== glycine--tRNA ligase (Os06g0103600), Oryza sativa ==

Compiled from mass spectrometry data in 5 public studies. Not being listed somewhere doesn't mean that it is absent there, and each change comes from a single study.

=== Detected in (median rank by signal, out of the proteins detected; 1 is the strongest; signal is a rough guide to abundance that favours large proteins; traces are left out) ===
• seedling — no. 1700 of 4200 (1 study)
• leaf — no. 3400 of 7700 (4 studies, 590 to 5200)

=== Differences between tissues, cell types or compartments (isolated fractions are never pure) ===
• seed vs leaf — Oryza sativa — 2x lower (n=3)